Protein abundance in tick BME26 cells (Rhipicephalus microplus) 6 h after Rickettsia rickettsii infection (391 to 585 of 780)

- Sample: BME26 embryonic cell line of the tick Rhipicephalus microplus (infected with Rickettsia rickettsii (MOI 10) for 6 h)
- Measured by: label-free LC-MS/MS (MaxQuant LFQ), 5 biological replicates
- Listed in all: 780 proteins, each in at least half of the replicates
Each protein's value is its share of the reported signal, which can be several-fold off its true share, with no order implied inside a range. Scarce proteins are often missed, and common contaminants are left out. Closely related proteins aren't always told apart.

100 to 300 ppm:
- BmE26USP-1236ExtractedCDS[Rhipicephalusm, Unknown product
- BmE26USP-1319ExtractedCDS[Rhipicephalusm, Unknown product
- BmE26USP-1342ExtractedCDS[Rhipicephalusm, Unknown product
- BmE26USP-16828ExtractedCDS[Rhipicephalus, Unknown product
- BmE26USP-1955ExtractedCDS[Rhipicephalusm, Hypothetical protein
- BmE26USP-2073ExtractedCDS[Rhipicephalusm, Succinate dehydrogenase Fe-S protein subunit
- BmE26USP-2145ExtractedCDS[Rhipicephalusm, brain-enriched guanylate kinase-associated protein
- BmE26USP-22908ExtractedCDS[Rhipicephalus, glutathione S-transferase
- BmE26USP-23024ExtractedCDS[Rhipicephalus, Hydroxymethylglutaryl-CoA lyase - signalP detected
- BmE26USP-23225ExtractedCDS[Rhipicephalus, Triosephosphate isomerase
- BmE26USP-23405ExtractedCDS[Rhipicephalus, hypothetical conserved secreted protein 684
- BmE26USP-242ExtractedCDS[Rhipicephalusmi, 20-hydroxysteroid dehydrogenase
- BmE26USP-25471ExtractedCDS[Rhipicephalus, Pterin carbinolamine dehydratase PCBD/dimerization cofactor of HNF1 - probable fragment
- BmE26USP-25620ExtractedCDS[Rhipicephalus, secreted peptide precursor - probable fragment
- BmE26USP-2569ExtractedCDS[Rhipicephalusm, small nuclear ribonucleoprotein D2 polypeptide - catalytic step 2 spliceosome - small nuclear ribonucleoprotein complex - viral nucleocapsid - RNA
- BmE26USP-26177ExtractedCDS[Rhipicephalus, Ca2+-binding actin-bundling protein (spectrin) alpha chain (EF-Hand protein superfamily)
- BmE26USP-27063ExtractedCDS[Rhipicephalus, small nuclear ribonucleoprotein D3 - histone pre-mRNA DCP binding - catalytic step 2 spliceosome - enzyme binding - cytoplasm - U12-type spliceosomal
- BmE26USP-2720ExtractedCDS[Rhipicephalusm, Karyopherin (importin) beta 1
- BmE26USP-2752ExtractedCDS[Rhipicephalusm, 40S ribosomal protein S17
- BmE26USP-2773ExtractedCDS[Rhipicephalusm, tick transposon
- BmE26USP-2835ExtractedCDS[Rhipicephalusm, conserved secreted protein precursor - signalP detected
- BmE26USP-2915ExtractedCDS[Rhipicephalusm, conserved secreted protein precursor - signalP detected
- BmE26USP-3101ExtractedCDS[Rhipicephalusm, 26S proteasome regulatory complex subunit RPN8/PSMD7
- BmE26USP-3134ExtractedCDS[Rhipicephalusm, tick transposon
- BmE26USP-3759ExtractedCDS[Rhipicephalusm, vamp vesicle-associated membrane protein-associated protein a
- BmE26USP-3778ExtractedCDS[Rhipicephalusm, tick transposon - probable fragment
- BmE26USP-388ExtractedCDS[Rhipicephalusmi, transcription coactivator - 11 NetOglyc sites
- BmE26USP-4114ExtractedCDS[Rhipicephalusm, Methylenetetrahydrofolate dehydrogenase/methylenetetrahydrofolate cyclohydrolase
- BmE26USP-4126ExtractedCDS[Rhipicephalusm, Voltage-gated Ca2+ channels alpha1 subunits
- BmE26USP-4251ExtractedCDS[Rhipicephalusm, Electron transfer flavoprotein ubiquinone oxidoreductase
- BmE26USP-439ExtractedCDS[Rhipicephalusmi, coiled-coil-helix-coiled-coil-helix domain-containing protein 2
- BmE26USP-4434ExtractedCDS[Rhipicephalusm, Unknown product
- BmE26USP-4452ExtractedCDS[Rhipicephalusm, Syntenin-1 - extracellular vesicular exosome - cell adhesion molecule binding - protein N-terminus binding - protein heterodimerization - ephrin
- BmE26USP-4481ExtractedCDS[Rhipicephalusm, Membrane coat complex Retromer subunit VPS5/SNX1 Sorting nexins
- BmE26USP-45699ExtractedCDS[Rhipicephalus, ribosomal protein L36
- BmE26USP-46501ExtractedCDS[Rhipicephalus, 60S ribosomal protein L10A - probable fragment
- BmE26USP-4721ExtractedCDS[Rhipicephalusm, Malate dehydrogenase
- BmE26USP-4764ExtractedCDS[Rhipicephalusm, conserved secreted protein - signalP detected
- BmE26USP-4774ExtractedCDS[Rhipicephalusm, 40S ribosomal protein S13
- BmE26USP-4806ExtractedCDS[Rhipicephalusm, Unknown product
- BmE26USP-4809ExtractedCDS[Rhipicephalusm, nucleolar gtpase/atpase - 27 NetOglyc sites
- BmE26USP-48516ExtractedCDS[Rhipicephalus, secreted peptide precursor - signalP detected
- BmE26USP-48575ExtractedCDS[Rhipicephalus, TFIIF-interacting CTD phosphatase - Membrane anchor detected
- BmE26USP-48607ExtractedCDS[Rhipicephalus, Protein Snrpf - catalytic step 2 spliceosome - RNA splicing - U12-type spliceosomal complex - U7 snRNP - RNA binding
- BmE26USP-48660ExtractedCDS[Rhipicephalus, Unknown product
- BmE26USP-48763ExtractedCDS[Rhipicephalus, Unknown product
- BmE26USP-48782ExtractedCDS[Rhipicephalus, Aldehyde dehydrogenase
- BmE26USP-4897ExtractedCDS[Rhipicephalusm, tick transposon partial
- BmE26USP-4924ExtractedCDS[Rhipicephalusm, Mitochondrial/plastidial beta-ketoacyl-ACP reductase
- BmE26USP-4936ExtractedCDS[Rhipicephalusm, vasa intronic protein
- BmE26USP-4951ExtractedCDS[Rhipicephalusm, Acyl-CoA thioesterase - probable fragment
- BmE26USP-4956ExtractedCDS[Rhipicephalusm, Baculoviral IAP repeat-containing protein 5 - establishment of chromosome localization - cell division - cofactor binding - positive regulation of
- BmE26USP-5003ExtractedCDS[Rhipicephalusm, Mitochondrial import inner membrane translocase subunit TIM44
- BmE26USP-5100ExtractedCDS[Rhipicephalusm, tick transposon partial - probable fragment
- BmE26USP-55830ExtractedCDS[Rhipicephalus, igf-ii mrna-binding protein imp - probable fragment
- BmE26USP-55ExtractedCDS[Rhipicephalusmic, ribosomal protein s26 partial
- BmE26USP-57966ExtractedCDS[Rhipicephalus, hypothetical secreted protein precursor
- BmE26USP-58720ExtractedCDS[Rhipicephalus, tRNA-specific adenosine deaminase 1 - probable fragment
- BmE26USP-58816ExtractedCDS[Rhipicephalus, Short-chain acyl-CoA dehydrogenase
- BmE26USP-58828ExtractedCDS[Rhipicephalus, Ribosome biogenesis protein - Nop56p/Sik1p
- BmE26USP-58915ExtractedCDS[Rhipicephalus, Unknown product
- BmE26USP-59890ExtractedCDS[Rhipicephalus, Unknown product
- BmE26USP-60436ExtractedCDS[Rhipicephalus, 20S proteasome regulatory subunit beta type PSMB2/PRE1
- BmE26USP-60781ExtractedCDS[Rhipicephalus, nuclease HARBI1-like
- BmE26USP-60868ExtractedCDS[Rhipicephalus, exon-exon junction complex - lateral inhibition - nucleic acid binding - nucleotide binding - mRNA binding
- BmE26USP-61387ExtractedCDS[Rhipicephalus, Vesicle coat complex AP-3 beta subunit
- BmE26USP-61454ExtractedCDS[Rhipicephalus
- BmE26USP-61491ExtractedCDS[Rhipicephalus, Phosphoribosylamidoimidazole-succinocarboxamide synthase
- BmE26USP-61554ExtractedCDS[Rhipicephalus
- BmE26USP-61615ExtractedCDS[Rhipicephalus, heat shock protein
- BmE26USP-61636ExtractedCDS[Rhipicephalus, hypothetical secreted protein precursor
- BmE26USP-61846ExtractedCDS[Rhipicephalus, hypothetical protein
- BmE26USP-61996ExtractedCDS[Rhipicephalus, Hypothetical protein
- BmE26USP-62416ExtractedCDS[Rhipicephalus, Thioredoxin-like protein
- BmE26USP-62557ExtractedCDS[Rhipicephalus, transformer 2 alpha homolog (Drosophila) - identical protein binding - RNA splicing - mRNA processing - nucleus - protein binding - RNA binding
- BmE26USP-62694ExtractedCDS[Rhipicephalus, chaperonin
- BmE26USP-62724ExtractedCDS[Rhipicephalus, RNA binding motif protein 8A - nuclear speck - RNA splicing - mRNA processing - mRNA transport - transport - regulation of translation
- BmE26USP-62944ExtractedCDS[Rhipicephalus, cargo transport protein EMP24 (p24 protein family) - signalP detected
- BmE26USP-62958ExtractedCDS[Rhipicephalus, Serine/threonine specific protein phosphatase involved in cell cycle control PP2A-related
- BmE26USP-63223ExtractedCDS[Rhipicephalus, Unknown product
- BmE26USP-63354ExtractedCDS[Rhipicephalus, 26S proteasome regulatory complex ATPase RPT2 - probable fragment
- BmE26USP-63579ExtractedCDS[Rhipicephalus, nuclear receptor coactivator 5 strongylocentrotus purpuratus
- BmE26USP-63582ExtractedCDS[Rhipicephalus, Small nuclear ribonucleoprotein-associated protein B' - identical protein binding - RNA splicing - mRNA processing - U7 snRNP - spliceosomal complex
- BmE26USP-63954ExtractedCDS[Rhipicephalus, Aldo/keto reductase family
- BmE26USP-64111ExtractedCDS[Rhipicephalus, DNA topoisomerase type II - probable fragment
- BmE26USP-64181ExtractedCDS[Rhipicephalus, secreted peptide precursor - signalP detected
- BmE26USP-64228ExtractedCDS[Rhipicephalus, Ribosomal protein S4
- BmE26USP-64242ExtractedCDS[Rhipicephalus, 40S ribosomal protein S15/S22
- BmE26USP-64301ExtractedCDS[Rhipicephalus, 26S proteasome regulatory complex ATPase RPT6
- BmE26USP-64420ExtractedCDS[Rhipicephalus, chaperonin
- BmE26USP-64487ExtractedCDS[Rhipicephalus, DNA helicase TBP-interacting protein
- BmE26USP-64595ExtractedCDS[Rhipicephalus, der and-48 ribosomal protein l32
- BmE26USP-64748ExtractedCDS[Rhipicephalus, bric a brac 1 - AT DNA binding - regulation of transcription - probable fragment - 27 NetOglyc sites
- BmE26USP-64876ExtractedCDS[Rhipicephalus, Karyopherin (importin) beta 3
- BmE26USP-65059ExtractedCDS[Rhipicephalus, Monocarboxylate transporter - probable fragment
- BmE26USP-65214ExtractedCDS[Rhipicephalus, muscleblind-like protein partial
- BmE26USP-65441ExtractedCDS[Rhipicephalus, 20S proteasome regulatory subunit beta type PSMB7/PSMB10/PUP1
- BmE26USP-65462ExtractedCDS[Rhipicephalus
- BmE26USP-6552ExtractedCDS[Rhipicephalusm, tick transposon partial
- BmE26USP-65558ExtractedCDS[Rhipicephalus, DNA replication licensing factor MCM4 component - probable fragment
- BmE26USP-65582ExtractedCDS[Rhipicephalus, Uridine 5'- monophosphate synthase/orotate phosphoribosyltransferase - probable fragment
- BmE26USP-65671ExtractedCDS[Rhipicephalus, alternative splicing factor srp55/b52/srp75 rrm superfamily
- BmE26USP-65698ExtractedCDS[Rhipicephalus, chaperonin chaperonin
- BmE26USP-65749ExtractedCDS[Rhipicephalus, 26S proteasome regulatory complex subunit RPN1/PSMD2
- BmE26USP-65762ExtractedCDS[Rhipicephalus, translocon-associated complex trap delta subunit - signalP detected
- BmE26USP-65807ExtractedCDS[Rhipicephalus, ribosomal protein S29
- BmE26USP-65833ExtractedCDS[Rhipicephalus, 20-hydroxysteroid dehydrogenase
- BmE26USP-65922ExtractedCDS[Rhipicephalus, Dolichyl-diphosphooligosaccharide--protein glycosyltransferase 48 kDa subunit - probable fragment
- BmE26USP-661ExtractedCDS[Rhipicephalusmi, Zinc-binding oxidoreductase
- BmE26USP-66219ExtractedCDS[Rhipicephalus, alkaline phosphatase protein partial - signalP detected
- BmE26USP-66382ExtractedCDS[Rhipicephalus, 40S ribosomal protein S6 - probable fragment
- BmE26USP-66449ExtractedCDS[Rhipicephalus, RNA helicase - probable fragment
- BmE26USP-66681ExtractedCDS[Rhipicephalus, amino acid transporter
- BmE26USP-66751ExtractedCDS[Rhipicephalus
- BmE26USP-66943ExtractedCDS[Rhipicephalus, phosphatidylethanolamine-binding protein
- BmE26USP-67038ExtractedCDS[Rhipicephalus, Translation initiation factor 2C (eIF-2C) - probable fragment
- BmE26USP-67097ExtractedCDS[Rhipicephalus, mrna splicing factor
- BmE26USP-67199ExtractedCDS[Rhipicephalus, nucleolar and coiled-body phosphoprotein 1 - embryonic cranial skeleton morphogenesis - 20 NetOglyc sites
- BmE26USP-67308ExtractedCDS[Rhipicephalus, Protein TTN-1 isoform e - I band - A band - transferase
- BmE26USP-67342ExtractedCDS[Rhipicephalus, Vacuolar H+-ATPase V1 sector subunit E
- BmE26USP-67746ExtractedCDS[Rhipicephalus, AICAR transformylase/IMP cyclohydrolase/methylglyoxal synthase
- BmE26USP-67877ExtractedCDS[Rhipicephalus, GTPase Rab4 small G protein superfamily
- BmE26USP-67941ExtractedCDS[Rhipicephalus, ribonuclease iii family partial - 12 NetOglyc sites
- BmE26USP-68053ExtractedCDS[Rhipicephalus, translation
- BmE26USP-68093ExtractedCDS[Rhipicephalus, Trypsin - probable fragment - signalP detected
- BmE26USP-68207ExtractedCDS[Rhipicephalus, molecular_function - fungal-type cell wall organization - hyphal cell wall - 14 NetOglyc sites
- BmE26USP-68301ExtractedCDS[Rhipicephalus, 20S proteasome regulatory subunit alpha type PSMA1/PRE5
- BmE26USP-68491ExtractedCDS[Rhipicephalus, Misexpression suppressor of KSR 2 - molecular_function - cellular_component - positive regulation of Ras protein signal transduction
- BmE26USP-68792ExtractedCDS[Rhipicephalus, cul4-ring ubiquitin ligase complex
- BmE26USP-69389ExtractedCDS[Rhipicephalus, ca2+ calmodulin dependent protein kinase ef-hand protein superfamily
- BmE26USP-69438ExtractedCDS[Rhipicephalus, nad+ adp-ribosyltransferase-3-like protein strongylocentrotus purpuratus partial
- BmE26USP-69481ExtractedCDS[Rhipicephalus, Unknown product
- BmE26USP-69523ExtractedCDS[Rhipicephalus, Nucleotide excision repair factor NEF2 RAD23 component - 27 NetOglyc sites
- BmE26USP-69530ExtractedCDS[Rhipicephalus, Transcription factor CA150 - probable fragment - 24 NetOglyc sites
- BmE26USP-69934ExtractedCDS[Rhipicephalus, eukaryotic translation initiation factor 4h
- BmE26USP-69942ExtractedCDS[Rhipicephalus, 40S ribosomal protein S16 - probable fragment
- BmE26USP-70203ExtractedCDS[Rhipicephalus, Unknown product
- BmE26USP-70486ExtractedCDS[Rhipicephalus, Transcription factor NFAT subunit NF90 - probable fragment - 12 NetOglyc sites
- BmE26USP-70507ExtractedCDS[Rhipicephalus, Inducible metalloproteinase Ixodes scapularis - signalP detected
- BmE26USP-70683ExtractedCDS[Rhipicephalus, 40S ribosomal protein S2/30S ribosomal protein S5
- BmE26USP-70691ExtractedCDS[Rhipicephalus, ras-related c3 botulinum toxin substrate 1
- BmE26USP-71310ExtractedCDS[Rhipicephalus, Isocitrate dehydrogenase alpha subunit
- BmE26USP-71652ExtractedCDS[Rhipicephalus, Proteasome activator subunit
- BmE26USP-71898ExtractedCDS[Rhipicephalus, Unknown product
- BmE26USP-71902ExtractedCDS[Rhipicephalus, mRNA cleavage and polyadenylation factor I complex subunit RNA15
- BmE26USP-71918ExtractedCDS[Rhipicephalus, Actin-related protein Arp2/3 complex subunit Arp2
- BmE26USP-71952ExtractedCDS[Rhipicephalus, actin-related protein arp2/3 complex subunit arpc5
- BmE26USP-72729ExtractedCDS[Rhipicephalus, Acyl-CoA synthetase
- BmE26USP-73055ExtractedCDS[Rhipicephalus, DNA helicase TIP49 TBP-interacting protein
- BmE26USP-73455ExtractedCDS[Rhipicephalus, ATP synthase E chain
- BmE26USP-73674ExtractedCDS[Rhipicephalus, 20S proteasome regulatory subunit alpha type PSMA7/PRE6
- BmE26USP-73722ExtractedCDS[Rhipicephalus, Nucleolar protein at 60B - neurogenesis - wing disc development - pseudouridine synthase - RNA binding - germ cell development - pseudouridylate
- BmE26USP-73742ExtractedCDS[Rhipicephalus, Succinyl-CoA synthetase beta subunit
- BmE26USP-74347ExtractedCDS[Rhipicephalus, Apoptosis-promoting RNA-binding protein TIA-1/TIAR (RRM superfamily)
- BmE26USP-74456ExtractedCDS[Rhipicephalus, Uncharacterized membrane protein
- BmE26USP-74516ExtractedCDS[Rhipicephalus, 26S proteasome regulatory complex subunit RPN3/PSMD3 - probable fragment
- BmE26USP-74554ExtractedCDS[Rhipicephalus, Unknown product
- BmE26USP-74600ExtractedCDS[Rhipicephalus, 40S ribosomal protein S10 - probable fragment
- BmE26USP-75020ExtractedCDS[Rhipicephalus, Ribosomal protein S7
- BmE26USP-75282ExtractedCDS[Rhipicephalus, NAD+ ADP-ribosyltransferase Parp required for poly-ADP ribosylation of nuclear - probable fragment
- BmE26USP-75352ExtractedCDS[Rhipicephalus
- BmE26USP-75524ExtractedCDS[Rhipicephalus, nuclear pore membrane protein partial - 35 NetOglyc sites
- BmE26USP-75717ExtractedCDS[Rhipicephalus, ubiquitin-associated protein partial - probable fragment - 29 NetOglyc sites
- BmE26USP-75832ExtractedCDS[Rhipicephalus, chaperonin chaperonin
- BmE26USP-75842ExtractedCDS[Rhipicephalus, ribosomal protein S21
- BmE26USP-75851ExtractedCDS[Rhipicephalus, low-density lipoprotein receptor domain class a - signalP detected
- BmE26USP-76029ExtractedCDS[Rhipicephalus, 60S ribosomal protein L22
- BmE26USP-76205ExtractedCDS[Rhipicephalus, calcium-transporting atpase sarcoplasmic/endoplasmic reticulum type calcium pump isoform 1
- BmE26USP-76244ExtractedCDS[Rhipicephalus, P2X receptor
- BmE26USP-76541ExtractedCDS[Rhipicephalus, tick transposon - probable fragment
- BmE26USP-76635ExtractedCDS[Rhipicephalus, threonyl-tRNA synthetase - actin cytoskeleton - threonyl-tRNA aminoacylation - cytoplasm - ATP binding - threonine-tRNA ligase
- BmE26USP-76694ExtractedCDS[Rhipicephalus, RAP1A member of RAS oncogene family a - heart development - nucleotide binding - signal transduction - membrane - GTP catabolic process - small
- BmE26USP-77297ExtractedCDS[Rhipicephalus, WD40 repeat stress protein/actin interacting protein
- BmE26USP-77308ExtractedCDS[Rhipicephalus, 60S ribosomal protein L11
- BmE26USP-77551ExtractedCDS[Rhipicephalus, hyaluronan / mrna binding family partial
- BmE26USP-77607ExtractedCDS[Rhipicephalus, Fanconi anemia complementation group D2 - negative regulation of apoptotic process - probable fragment - Membrane anchor detected - 18 NetOglyc sites
- BmE26USP-77632ExtractedCDS[Rhipicephalus, Unknown product
- BmE26USP-77870ExtractedCDS[Rhipicephalus, ATP-dependent DNA ligase IV - probable fragment
- BmE26USP-77904ExtractedCDS[Rhipicephalus, tick transposon - probable fragment
- BmE26USP-78002ExtractedCDS[Rhipicephalus, Ras-like protein A - R3/R4 cell fate commitment - regulation of Notch signaling pathway - negative regulation of innate immune response - defense
- BmE26USP-78068ExtractedCDS[Rhipicephalus, Phosphoglycerate mutase
- BmE26USP-78099ExtractedCDS[Rhipicephalus, citrate lyase beta subunit carbohydrate transport and metabolism
- BmE26USP-78456ExtractedCDS[Rhipicephalus, Branched chain aminotransferase BCAT1 pyridoxal phosphate enzymes type IV superfamily
- BmE26USP-7924ExtractedCDS[Rhipicephalusm, Nuclear distribution protein NUDC - probable fragment
- BmE26USP-7941ExtractedCDS[Rhipicephalusm, glutathione peroxidase
- BmE26USP-82ExtractedCDS[Rhipicephalusmic, Unknown product - 19 NetOglyc sites
- BmE26USP-863ExtractedCDS[Rhipicephalusmi, acetylcholine receptor subunit alpha - probable fragment - signalP detected
- BmE26USP-SigP-2310SigPeptidesequence[Rhi, hypothetical conserved secreted protein precursor
- BmE26USP-SigP-2770SigPeptidesequence[Rhi, secreted salivary gland peptide - signalP detected
- BmE26USP-SigP-66312SigPeptidesequence[Rh, secreted peptide precursor - signalP detected
- BmE26USP-SigP-66558SigPeptidesequence[Rh, alkaline phosphatase tissue-nonspecific isozyme - signalP detected
- BmE26USP-SigP-69930SigPeptidesequence[Rh, Conserved secreted protein precursor - signalP detected
- BmE26USP-SigP-74141SigPeptidesequence[Rh, secreted salivary gland peptide - probable fragment - signalP detected
- BmE26USP-SigP-74876SigPeptidesequence[Rh, structural constituent of cuticle - signalP detected
- BmE26USP-SigP-77553SigPeptidesequence[Rh, Conserved secreted protein precursor - signalP detected